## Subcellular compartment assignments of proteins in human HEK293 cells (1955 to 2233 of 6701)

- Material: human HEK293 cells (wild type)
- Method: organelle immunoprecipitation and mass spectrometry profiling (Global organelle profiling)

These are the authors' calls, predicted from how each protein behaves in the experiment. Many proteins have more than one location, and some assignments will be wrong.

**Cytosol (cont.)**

| symbol | accession | name | note |
| --- | --- | --- | --- |
| UCK1 | Q9HA47 | Uridine-cytidine kinase 1 |  |
| UCK2 | Q9BZX2 | Uridine-cytidine kinase 2 |  |
| UCKL1 | Q9NWZ5 | Uridine-cytidine kinase-like 1 |  |
| UEVLD | Q8IX04 | Ubiquitin-conjugating enzyme E2 variant 3 |  |
| UFC1 | Q9Y3C8 | Ubiquitin-fold modifier-conjugating enzyme 1 |  |
| UFM1 | P61960 | Ubiquitin-fold modifier 1 |  |
| UGDH | O60701 | UDP-glucose 6-dehydrogenase |  |
| UGP2 | A0A7I2YQ74 | UTP--glucose-1-phosphate uridylyltransferase |  |
| ULK1 | O75385 | Serine/threonine-protein kinase ULK1 |  |
| ULK3 | Q6PHR2 | Serine/threonine-protein kinase ULK3 |  |
| UMAD1 | C9J7I0 | UBAP1-MVB12-associated (UMA)-domain containing protein 1 |  |
| UMPS | P11172 | Uridine 5'-monophosphate synthase |  |
| UNC119 | Q13432 | Protein unc-119 homolog A |  |
| UNC45A | Q9H3U1 | Protein unc-45 homolog A |  |
| UPRT | Q96BW1 | Uracil phosphoribosyltransferase homolog |  |
| URGCP | Q8TCY9 | Up-regulator of cell proliferation |  |
| URM1 | Q9BTM9 | Ubiquitin-related modifier 1 |  |
| UROD | P06132 | Uroporphyrinogen decarboxylase |  |
| USP11 | P51784 | Ubiquitin carboxyl-terminal hydrolase 11 |  |
| USP13 | Q92995 | Ubiquitin carboxyl-terminal hydrolase 13 |  |
| USP24 | Q9UPU5 | Ubiquitin carboxyl-terminal hydrolase 24 |  |
| USP25 | Q9UHP3 | Ubiquitin carboxyl-terminal hydrolase 25 |  |
| USP28 | Q96RU2 | Ubiquitin carboxyl-terminal hydrolase 28 | UniProt's location: nucleus and nucleoplasm |
| USP32 | Q8NFA0 | Ubiquitin carboxyl-terminal hydrolase 32 | UniProt's location: Golgi |
| USP34 | Q70CQ2 | Ubiquitin carboxyl-terminal hydrolase 34 |  |
| USP38 | Q8NB14 | Ubiquitin carboxyl-terminal hydrolase 38 |  |
| USP4 | Q13107 | Ubiquitin carboxyl-terminal hydrolase 4 |  |
| USP40 | Q9NVE5 | Ubiquitin carboxyl-terminal hydrolase 40 |  |
| USP47 | Q96K76 | Ubiquitin carboxyl-terminal hydrolase 47 |  |
| USP5 | P45974 | Ubiquitin carboxyl-terminal hydrolase 5 |  |
| USP9X | Q93008 | Ubiquitin carboxyl-terminal hydrolase 9X |  |
| UVSSA | Q2YD98 | UV-stimulated scaffold protein A | UniProt's location: chromosome |
| VARS1 | P26640 | Valine--tRNA ligase |  |
| VAV2 | P52735 | Guanine nucleotide exchange factor VAV2 |  |
| VCL | P18206 | Vinculin |  |
| VCPIP1 | Q96JH7 | Deubiquitinating protein VCPIP1 |  |
| VCPKMT | Q9H867 | Protein N-lysine methyltransferase METTL21D |  |
| VGLL4 | Q14135 | Transcription cofactor vestigial-like protein 4 | UniProt's location: nucleus |
| VHL | P40337 | von Hippel-Lindau disease tumor suppressor |  |
| VIPAS39 | Q9H9C1 | Spermatogenesis-defective protein 39 homolog |  |
| VPS25 | Q9BRG1 | Vacuolar protein-sorting-associated protein 25 |  |
| VPS28 | Q9UK41 | Vacuolar protein sorting-associated protein 28 homolog | UniProt's location: cell membrane and late endosome membrane |
| VPS33B | Q9H267 | Vacuolar protein sorting-associated protein 33B |  |
| VPS37A | Q8NEZ2 | Vacuolar protein sorting-associated protein 37A | UniProt's location: late endosome membrane and nucleus |
| VPS4A | Q9UN37 | Vacuolar protein sorting-associated protein 4A |  |
| VPS4B | O75351 | Vacuolar protein sorting-associated protein 4B | UniProt's location: late endosome membrane |
| VTA1 | Q9NP79 | Vacuolar protein sorting-associated protein VTA1 homolog |  |
| WARS1 | P23381 | Tryptophan--tRNA ligase, cytoplasmic |  |
| WDCP | Q9H6R7 | WD repeat and coiled-coil-containing protein |  |
| WDFY3 | Q8IZQ1 | WD repeat and FYVE domain-containing protein 3 |  |
| WDHD1 | O75717 | WD repeat and HMG-box DNA-binding protein 1 | UniProt's location: nucleus and nucleoplasm |
| WDR17 | Q8IZU2 | WD repeat-containing protein 17 |  |
| WDR19 | Q8NEZ3 | WD repeat-containing protein 19 |  |
| WDR26 | Q9H7D7 | WD repeat-containing protein 26 |  |
| WDR4 | P57081 | tRNA (guanine-N(7)-)-methyltransferase non-catalytic subunit WDR4 | UniProt's location: nucleus and chromosome |
| WDR45 | Q9Y484 | WD repeat domain phosphoinositide-interacting protein 4 |  |
| WDR47 | O94967 | WD repeat-containing protein 47 |  |
| WDR54 | Q9H977 | WD repeat-containing protein 54 |  |
| WDR70 | Q9NW82 | WD repeat-containing protein 70 |  |
| WDR73 | Q6P4I2 | Integrator complex assembly factor WDR73 |  |
| WDR77 | Q9BQA1 | Methylosome protein WDR77 |  |
| WDSUB1 | Q8N9V3 | WD repeat, SAM and U-box domain-containing protein 1 |  |
| WDTC1 | Q8N5D0 | WD and tetratricopeptide repeats protein 1 |  |
| WHAMM | Q8TF30 | WASP homolog-associated protein with actin, membranes and microtubules |  |
| WIPI2 | Q9Y4P8 | WD repeat domain phosphoinositide-interacting protein 2 | UniProt's location: preautophagosomal structure membrane |
| WNK1 | Q9H4A3 | Serine/threonine-protein kinase WNK1 |  |
| WNK2 | H0Y7T5 | non-specific serine/threonine protein kinase |  |
| WNK3 | Q9BYP7 | Serine/threonine-protein kinase WNK3 |  |
| WRNIP1 | Q96S55 | ATPase WRNIP1 |  |
| XIAP | P98170 | E3 ubiquitin-protein ligase XIAP |  |
| XPNPEP1 | Q5T6H2 | X-prolyl aminopeptidase 1 |  |
| XPO1 | O14980 | Exportin-1 |  |
| XPO5 | Q9HAV4 | Exportin-5 |  |
| XPO6 | Q96QU8 | Exportin-6 |  |
| XPO7 | Q9UIA9 | Exportin-7 |  |
| XPOT | O43592 | Exportin-T |  |
| XRCC2 | O43543 | DNA repair protein XRCC2 |  |
| XRCC3 | O43542 | DNA repair protein XRCC3 |  |
| XRCC4 | Q13426 | DNA repair protein XRCC4 |  |
| XYLB | O75191 | Xylulose kinase |  |
| YAE1 | Q9NRH1 | Protein YAE1 homolog |  |
| YARS1 | P54577 | Tyrosine--tRNA ligase, cytoplasmic |  |
| YDJC | A8MPS7 | Carbohydrate deacetylase |  |
| YOD1 | Q5VVQ6 | Ubiquitin thioesterase OTU1 |  |
| YPEL5 | P62699 | Protein yippee-like 5 |  |
| YRDC | Q86U90 | Threonylcarbamoyl-AMP synthase |  |
| YWHAQ | P27348 | 14-3-3 protein theta |  |
| ZBTB8OS | Q8IWT0 | Protein archease |  |
| ZC3HC1 | Q86WB0 | Zinc finger C3HC-type protein 1 | UniProt's location: nucleus |
| ZCCHC2 | Q9C0B9 | Zinc finger CCHC domain-containing protein 2 |  |
| ZFAND1 | Q8TCF1 | AN1-type zinc finger protein 1 |  |
| ZFAND2B | Q8WV99 | AN1-type zinc finger protein 2B | UniProt's location: endoplasmic reticulum |
| ZFTRAF1 | P0DTL6 | Zinc finger TRAF-type-containing protein 1 |  |
| ZFYVE19 | Q96K21 | Abscission/NoCut checkpoint regulator |  |
| ZGRF1 | Q86YA3 | 5'-3' DNA helicase ZGRF1 | UniProt's location: nucleus |
| ZMIZ2 | Q8NF64 | Zinc finger MIZ domain-containing protein 2 | UniProt's location: nucleus |
| ZNF101 | Q8IZC7 | Zinc finger protein 101 | UniProt's location: nucleus |
| ZNF185 | H0Y704 | Zinc finger protein 185 with LIM domain |  |
| ZNF277 | Q9NRM2 | Zinc finger protein 277 | UniProt's location: nucleus |
| ZNF286A | Q9HBT8 | Zinc finger protein 286A | UniProt's location: nucleus |
| ZNF330 | Q9Y3S2 | Zinc finger protein 330 | UniProt's location: nucleus and nucleolus |
| ZNF428 | Q96B54 | Zinc finger protein 428 |  |
| ZNF503 | Q96F45 | Zinc finger protein 503 | UniProt's location: nucleus |
| ZNF507 | Q8TCN5 | Zinc finger protein 507 | UniProt's location: nucleus |
| ZNF511 | Q8NB15 | Zinc finger protein 511 | UniProt's location: nucleus |
| ZNF703 | Q9H7S9 | Zinc finger protein 703 |  |
| ZNFX1 | Q9P2E3 | NFX1-type zinc finger-containing protein 1 |  |
| ZNG1B/ZNG1A | Q8IUF1 | Zinc-regulated GTPase metalloprotein activator 1B | UniProt's location: nucleus |
| ZNHIT2 | Q9UHR6 | Zinc finger HIT domain-containing protein 2 |  |
| ZPR1 | O75312 | Zinc finger protein ZPR1 |  |
| ZRANB2 | O95218 | Zinc finger Ran-binding domain-containing protein 2 | UniProt's location: nucleus |
| ZSWIM8 | A7E2V4 | Zinc finger SWIM domain-containing protein 8 |  |
| ZWILCH | Q9H900 | Protein zwilch homolog | UniProt's location: chromosome and centromere |
| ZWINT | O95229 | Outer kinetochore KNL1 complex subunit ZWINT | UniProt's location: nucleus and chromosome |
| ZYG11B | Q9C0D3 | Protein zyg-11 homolog B |  |
| ZZEF1 | O43149 | Zinc finger ZZ-type and EF-hand domain-containing protein 1 |  |
| pk | D4Q8H0 | Protein kinase |  |

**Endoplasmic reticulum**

| gene name | accession | protein | note |
| --- | --- | --- | --- |
| AAAS | Q9NRG9 | Aladin | UniProt's location: nucleus and nuclear pore complex |
| ABCD4 | O14678 | Lysosomal cobalamin transporter ABCD4 |  |
| ABHD12 | Q8N2K0 | Lysophosphatidylserine lipase ABHD12 |  |
| ABHD16A | O95870 | Phosphatidylserine lipase ABHD16A |  |
| ABHD6 | Q9BV23 | Monoacylglycerol lipase ABHD6 | UniProt's location: late endosome membrane and lysosome |
| ACSL1 | P33121 | Long-chain-fatty-acid--CoA ligase 1 |  |
| ACSL3 | O95573 | Fatty acid CoA ligase Acsl3 |  |
| ADAM15 | Q13444 | Disintegrin and metalloproteinase domain-containing protein 15 | UniProt's location: endomembrane system and cell junction |
| ADAM17 | P78536 | Disintegrin and metalloproteinase domain-containing protein 17 | UniProt's location: cell membrane |
| ADPGK | Q9BRR6 | ADP-dependent glucokinase | UniProt's location: secreted |
| AGPAT1 | Q99943 | 1-acyl-sn-glycerol-3-phosphate acyltransferase alpha |  |
| AGPAT2 | O15120 | 1-acyl-sn-glycerol-3-phosphate acyltransferase beta |  |
| AGPAT3 | Q9NRZ7 | 1-acyl-sn-glycerol-3-phosphate acyltransferase gamma |  |
| AGPAT4 | Q9NRZ5 | 1-acyl-sn-glycerol-3-phosphate acyltransferase delta |  |
| AGRN | O00468 | Agrin | UniProt's location: secreted and extracellular space |
| AIMP2 | Q13155 | Aminoacyl tRNA synthase complex-interacting multifunctional protein 2 | UniProt's location: cytoplasm and cytosol |
| AKAP11 | Q9UKA4 | A-kinase anchor protein 11 | UniProt's location: cytoplasm and cytoskeleton |
| ALDH3A2 | P51648 | Aldehyde dehydrogenase family 3 member A2 |  |
| ALG1 | Q9BT22 | Chitobiosyldiphosphodolichol beta-mannosyltransferase |  |
| ALG10/ALG10B | Q5BKT4 | Dol-P-Glc:Glc(2)Man(9)GlcNAc(2)-PP-Dol alpha-1,2-glucosyltransferase |  |
| ALG11 | Q2TAA5 | GDP-Man:Man(3)GlcNAc(2)-PP-Dol alpha-1,2-mannosyltransferase |  |
| ALG12 | Q9BV10 | Dol-P-Man:Man(7)GlcNAc(2)-PP-Dol alpha-1,6-mannosyltransferase |  |
| ALG13 | Q9NP73 | UDP-N-acetylglucosamine transferase subunit ALG13 |  |
| ALG14 | Q96F25 | UDP-N-acetylglucosamine transferase subunit ALG14 |  |
| ALG2 | Q9H553 | Alpha-1,3/1,6-mannosyltransferase ALG2 |  |
| ALG5 | Q9Y673 | Dolichyl-phosphate beta-glucosyltransferase |  |
| ALG6 | Q9Y672 | Dolichyl pyrophosphate Man9GlcNAc2 alpha-1,3-glucosyltransferase |  |
| ALG8 | Q9BVK2 | Dolichyl pyrophosphate Glc1Man9GlcNAc2 alpha-1,3-glucosyltransferase |  |
| ALG9 | Q9H6U8 | Alpha-1,2-mannosyltransferase ALG9 |  |
| AMFR | Q9UKV5 | E3 ubiquitin-protein ligase AMFR |  |
| ANKLE2 | Q86XL3 | Ankyrin repeat and LEM domain-containing protein 2 |  |
| ANKRD46 | Q86W74 | Ankyrin repeat domain-containing protein 46 |  |
| ANO10 | Q9NW15 | Anoctamin-10 | UniProt's location: cell membrane |
| APH1A | Q96BI3 | Gamma-secretase subunit APH-1A |  |
| APMAP | Q9HDC9 | Adipocyte plasma membrane-associated protein |  |
| APOL2 | Q9BQE5 | Apolipoprotein L2 | UniProt's location: cytoplasm |
| ARHGEF18 | A0A3B3IPE9 | Rho/Rac guanine nucleotide exchange factor 18 |  |
| ARL6IP5 | O75915 | PRA1 family protein 3 |  |
| ARL6IP6 | Q8N6S5 | ADP-ribosylation factor-like protein 6-interacting protein 6 | UniProt's location: nucleus |
| ARLN | Q8WVX3 | Sarcoplasmic/endoplasmic reticulum calcium ATPase regulator ARLN |  |
| ARSB | P15848 | Arylsulfatase B | UniProt's location: lysosome and cell surface |
| ARV1 | Q9H2C2 | Protein ARV1 |  |
| ASPH | Q12797 | Aspartyl/asparaginyl beta-hydroxylase |  |
| ATF6 | A0A7P0TAH1 | Activating transcription factor 6 |  |
| ATF6B | Q99941 | Cyclic AMP-dependent transcription factor ATF-6 beta |  |
| ATL1 | Q8WXF7 | Atlastin-1 |  |
| ATL2 | Q8NHH9 | Atlastin-2 |  |
| ATL3 | Q6DD88 | Atlastin-3 |  |
| ATP13A1 | Q9HD20 | Endoplasmic reticulum transmembrane helix translocase |  |
| ATP2A2 | P16615 | Sarcoplasmic/endoplasmic reticulum calcium ATPase 2 |  |
| ATP6AP1 | Q15904 | V-type proton ATPase subunit S1 |  |
| ATP6AP2 | O75787 | Renin receptor |  |
| AUP1 | Q9Y679 | Lipid droplet-regulating VLDL assembly factor AUP1 |  |
| B2R8G6 | B2R8G6 | peptidylprolyl isomerase |  |
| B2RAQ8 | B2RAQ8 | carnitine O-palmitoyltransferase |  |
| B2RD00 | B2RD00 | cDNA, FLJ96396, highly similar to Homo sapiens ERO1-like beta (S. cerevisiae) (ERO1LB), mRNA |  |
| B3GLCT | Q6Y288 | Beta-1,3-glucosyltransferase |  |
| B4DGC1 | B4DGC1 | cDNA FLJ59877, highly similar to LAG1 longevity assurance homolog 5 |  |
| B4DI68 | B4DI68 | 17-beta-hydroxysteroid dehydrogenase 4 |  |
| B7Z361 | B7Z361 | Reticulon |  |
| B7Z6J9 | B7Z6J9 | cDNA FLJ58326, highly similar to Zinc finger FYVE domain-containing protein 27 |  |
| BANF1 | O75531 | Barrier-to-autointegration factor | UniProt's location: nucleus and chromosome |
| BCAP29 | Q9UHQ4 | B-cell receptor-associated protein 29 |  |
| BCAP31 | P51572 | B-cell receptor-associated protein 31 |  |
| BLTP2 | Q14667 | Bridge-like lipid transfer protein family member 2 |  |
| BNIP1 | Q12981 | Vesicle transport protein SEC20 |  |
| BNIP3 | Q12983 | BCL2/adenovirus E1B 19 kDa protein-interacting protein 3 | UniProt's location: mitochondrion |
| BRI3BP | Q8WY22 | BRI3-binding protein | UniProt's location: mitochondrion |
| BTD | P43251 | Biotinidase | UniProt's location: secreted and extracellular space |
| C18orf32 | Q8TCD1 | UPF0729 protein C18orf32 |  |
| C19orf25 | Q9UFG5 | UPF0449 protein C19orf25 |  |
| C1GALT1C1 | Q96EU7 | C1GALT1-specific chaperone 1 |  |
| C1orf43 | Q9BWL3 | Protein C1orf43 |  |
| C2CD2L | O14523 | Phospholipid transfer protein C2CD2L |  |
| C6orf120 | Q7Z4R8 | UPF0669 protein C6orf120 | UniProt's location: secreted |
| C6orf47 | O95873 | Uncharacterized protein C6orf47 |  |
| C6orf89 | Q6UWU4 | Bombesin receptor-activated protein C6orf89 | UniProt's location: Golgi and midbody |
| CALR | P27797 | Calreticulin |  |
| CALU | H0Y875 | Calumenin |  |
| CAMLG | P49069 | Guided entry of tail-anchored proteins factor CAMLG |  |
| CANX | P27824 | Calnexin |  |
| CCDC134 | Q9H6E4 | Coiled-coil domain-containing protein 134 |  |
| CCDC167 | Q9P0B6 | Coiled-coil domain-containing protein 167 |  |
| CCDC47 | Q96A33 | PAT complex subunit CCDC47 |  |
| CCDC88A | Q3V6T2 | Girdin | UniProt's location: cell membrane and cytoplasm |
| CCNB1 | P14635 | G2/mitotic-specific cyclin-B1 | UniProt's location: cytoplasm and nucleus |
| CCNB2 | O95067 | G2/mitotic-specific cyclin-B2 |  |
| CD320 | Q9NPF0 | CD320 antigen | UniProt's location: cell membrane |
| CD59 | P13987 | CD59 glycoprotein | UniProt's location: cell membrane and secreted |
| CDIP1 | Q9H305 | Cell death-inducing p53-target protein 1 | UniProt's location: late endosome membrane and lysosome |
| CDIPT | O14735 | CDP-diacylglycerol--inositol 3-phosphatidyltransferase |  |
| CDK5RAP3 | Q96JB5 | CDK5 regulatory subunit-associated protein 3 |  |
| CDKAL1 | Q5VV42 | Threonylcarbamoyladenosine tRNA methylthiotransferase |  |
| CDR2 | Q01850 | Cerebellar degeneration-related protein 2 |  |
| CDS1 | Q92903 | Phosphatidate cytidylyltransferase 1 |  |
| CDS2 | O95674 | Phosphatidate cytidylyltransferase 2 |  |
| CERS1 | P27544 | Ceramide synthase 1 |  |
| CERS2 | Q96G23 | Ceramide synthase 2 |  |
| CERS6 | Q6ZMG9 | Ceramide synthase 6 |  |
| CES3 | Q6UWW8 | Carboxylesterase 3 |  |
| CHD1L | Q86WJ1 | Chromodomain-helicase-DNA-binding protein 1-like | UniProt's location: nucleus and chromosome |
| CHID1 | Q9BWS9 | Chitinase domain-containing protein 1 | UniProt's location: secreted and lysosome |
| CHP1 | Q99653 | Calcineurin B homologous protein 1 |  |
| CHST12 | Q9NRB3 | Carbohydrate sulfotransferase 12 | UniProt's location: Golgi |
| CISD2 | Q8N5K1 | CDGSH iron-sulfur domain-containing protein 2 |  |
| CKAP4 | Q07065 | Cytoskeleton-associated protein 4 |  |
| CLCC1 | Q96S66 | Chloride channel CLIC-like protein 1 |  |
| CLGN | O14967 | Calmegin |  |
| CLMN | Q96JQ2 | Calmin |  |
| CLN6 | Q9NWW5 | Ceroid-lipofuscinosis neuronal protein 6 |  |
| CLN8 | Q9UBY8 | Protein CLN8 |  |
| CLPTM1 | O96005 | Putative lipid scramblase CLPTM1 |  |
| CLPTM1L | Q96KA5 | Lipid scramblase CLPTM1L |  |
| CNEP1R1 | Q8N9A8 | Nuclear envelope phosphatase-regulatory subunit 1 | UniProt's location: nucleus and cytoplasm |
| CNIH4 | Q9P003 | Protein cornichon homolog 4 |  |
| CNPY2 | F8VXJ7 | Canopy FGF signaling regulator 2 |  |
| CNPY3 | Q9BT09 | Protein canopy homolog 3 |  |
| CNPY4 | Q8N129 | Protein canopy homolog 4 | UniProt's location: secreted |
| CNST | Q6PJW8 | Consortin | UniProt's location: cell membrane and Golgi |
| COL14A1 | Q05707 | Collagen alpha-1(XIV) chain | UniProt's location: secreted and extracellular space |
| COL18A1 | P39060 | Collagen alpha-1(XVIII) chain | UniProt's location: secreted and extracellular space |
| COL4A1 | P02462 | Collagen alpha-1(IV) chain | UniProt's location: secreted and extracellular space |
| COL4A2 | P08572 | Collagen alpha-2(IV) chain | UniProt's location: secreted and extracellular space |
| COL6A1 | P12109 | Collagen alpha-1(VI) chain | UniProt's location: secreted and extracellular space |
| COL6A2 | P12110 | Collagen alpha-2(VI) chain | UniProt's location: secreted and extracellular space |
| COLGALT1 | Q8NBJ5 | Procollagen galactosyltransferase 1 |  |
| COMT | P21964 | Catechol O-methyltransferase | UniProt's location: cytoplasm and cell membrane |
| CRELD1 | Q96HD1 | Protein disulfide isomerase CRELD1 |  |
| CRELD2 | Q6UXH1 | Protein disulfide isomerase CRELD2 |  |
| CRTAP | O75718 | Cartilage-associated protein | UniProt's location: secreted and extracellular space |
| CTDNEP1 | O95476 | CTD nuclear envelope phosphatase 1 |  |
| CYB5A | P00167 | Cytochrome b5 |  |
| CYB5B | O43169 | Cytochrome b5 type B | UniProt's location: mitochondrion |
| CYB5R3 | P00387 | NADH-cytochrome b5 reductase 3 |  |
| CYBC1 | Q9BQA9 | Cytochrome b-245 chaperone 1 |  |
| CYP20A1 | E9PHG5 | Cytochrome P450 family 20 subfamily A member 1 |  |
| CYP2U1 | Q7Z449 | Cytochrome P450 2U1 |  |
| CYP51A1 | Q16850 | Lanosterol 14-alpha demethylase |  |
| DAD1 | P61803 | Dolichyl-diphosphooligosaccharide--protein glycosyltransferase subunit DAD1 |  |
| DCAKD | Q8WVC6 | Dephospho-CoA kinase domain-containing protein |  |
| DDOST | P39656 | Dolichyl-diphosphooligosaccharide--protein glycosyltransferase 48 kDa subunit |  |
| DDRGK1 | Q96HY6 | DDRGK domain-containing protein 1 |  |
| DEGS1 | O15121 | Sphingolipid delta(4)-desaturase DES1 |  |
| DERL1 | Q9BUN8 | Derlin-1 |  |
| DERL2 | Q9GZP9 | Derlin-2 |  |
| DGAT1 | O75907 | Diacylglycerol O-acyltransferase 1 |  |
| DGCR2 | P98153 | Integral membrane protein DGCR2/IDD |  |
| DGKE | P52429 | Diacylglycerol kinase epsilon |  |
| DHCR24 | Q15392 | Delta(24)-sterol reductase |  |
| DHCR7 | Q9UBM7 | 7-dehydrocholesterol reductase |  |
| DHDDS | Q86SQ9 | Dehydrodolichyl diphosphate synthase complex subunit DHDDS |  |
| DHRS1 | Q96LJ7 | Dehydrogenase/reductase SDR family member 1 |  |
| DHRS13 | Q6UX07 | Dehydrogenase/reductase SDR family member 13 | UniProt's location: secreted |
| DHRS3 | O75911 | Short-chain dehydrogenase/reductase 3 |  |
| DHRS4 | Q9BTZ2 | Dehydrogenase/reductase SDR family member 4 | UniProt's location: peroxisome and nucleus |
| DHRS7 | Q9Y394 | Dehydrogenase/reductase SDR family member 7 |  |
| DHRS7B | Q6IAN0 | Dehydrogenase/reductase SDR family member 7B |  |
| DKFZp686M0619 | Q5HYD9 | Uncharacterized protein DKFZp686M0619 |  |
| DNAJB11 | Q9UBS4 | DnaJ homolog subfamily B member 11 |  |
| DNAJB12 | Q9NXW2 | DnaJ homolog subfamily B member 12 |  |
| DNAJB14 | Q8TBM8 | DnaJ homolog subfamily B member 14 |  |
| DNAJC1 | Q96KC8 | DnaJ homolog subfamily C member 1 |  |